Adamtsl4 (ADAMTS-like protein 4), Mus musculus

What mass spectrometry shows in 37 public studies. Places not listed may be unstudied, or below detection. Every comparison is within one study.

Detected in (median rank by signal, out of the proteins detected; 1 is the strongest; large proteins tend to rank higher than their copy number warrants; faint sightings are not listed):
- podocytes — no. 1100 of 7400 (1 study)
- blood plasma — no. 590 of 1900 (2 studies, 260 to 930)
- cerebrospinal fluid — no. 880 of 1900 (3 studies, 690 to 900)
- thoracic aorta — no. 2100 of 7900 (1 study)
- skin fibroblasts — no. 1800 of 5400 (1 study)
- lung fibroblasts — no. 3200 of 7100 (1 study)
- aorta — no. 2900 of 4600 (2 studies, 2600 to 3200)
- paw skin — no. 3600 of 6900 (2 studies, 3500 to 3700)
- subcutaneous adipose tissue — no. 4100 of 8700 (1 study)
- kidney — no. 3800 of 7000 (2 studies, 3500 to 4100)
- heart — no. 3300 of 4900 (1 study)
- sciatic nerve — no. 3800 of 6700 (2 studies, 3600 to 4100)
- visceral adipose tissue — no. 4600 of 8700 (1 study)
- embryonic fibroblasts — no. 4500 of 8200 (3 studies, 1900 to 5600)
- colon — no. 4700 of 8800 (1 study)
- lung — no. 5700 of 9400 (2 studies)

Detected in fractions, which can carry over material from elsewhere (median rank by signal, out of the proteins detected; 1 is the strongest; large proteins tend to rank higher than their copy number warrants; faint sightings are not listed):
- dermal fibroblasts, extracellular matrix — no. 30 of 250 (1 study)
- pancreatic ductal adenocarcinoma cells, integrin adhesion complexes — no. 40 of 420 (1 study)
- MC3T3-E1 cells, matrix vesicles — no. 79 of 1600 (1 study)
- 8661 pancreatic cancer cells, culture medium — no. 710 of 2600 (1 study)

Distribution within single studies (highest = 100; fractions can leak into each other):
- sciatic nerve 100, paw skin 96, dorsal root ganglion 19

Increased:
- mouse embryonic fibroblasts and early iPSC colonies during reprogramming with Yamanaka factors; CYLD-deficient vs wild-type, day 4 of reprogramming: 4.8x (n=3)
- mouse embryonic fibroblasts and early iPSC colonies during reprogramming with Yamanaka factors; day 3 vs day 0 of reprogramming, CYLD-deficient: 2.2x (n=3)
- lung of adult C57BL/6J mice; bleomycin (21 days) vs PBS, in wild type: 1.7x (n=3)
- matrix vesicles isolated from extracellular matrix of MC3T3-E1 mouse osteoblast cultures; day 21 vs day 7 of osteogenic differentiation: 1.3x (n=3)

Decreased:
- conditioned medium of lethally irradiated mouse 3T3-J2 fibroblast feeder cells; low-quality vs standard-quality feeder layer, medium at 16 h: 6.1x (n=3)
- blood serum of adult male C57BL/6JCrl mice; adenine-induced chronic kidney disease vs control diet, both vehicle-treated: 1.7x (n=5)
- membrane fraction of bone marrow cells from INR leukemic mice co-cultured with bone marrow endothelial cells; Compound 27 Elovl1 inhibitor (7 days) vs vehicle: 1.6x (n=3)
- decellularized extracellular matrix of colon from mice; DSS colitis day 10 vs healthy: 1.6x (n=5)
- mouse embryonic fibroblasts with wild-type eIF2α (S/S); 200 nM halofuginone (5 h) vs untreated, in eIF2α S/S cells: 1.7x (n=2)
- intestinal epithelial cells isolated from the colon of mice; wild-type Citrobacter rodentium infection vs uninfected: 1.6x (n=2)
- lung of adult C57BL/6J mice; Adh5 knockout vs wild type, both bleomycin-treated: 1.3x (n=3)
- conditioned medium of cultured pancreatic cancer cells derived from KPCP mouse tumors; BB94 vs DMSO: 1.7x (n=3)
- paw skin (dermis and epidermis) of C57BL/6J mice; 14-week-old vs 4-week-old females: 2.5x (n=4)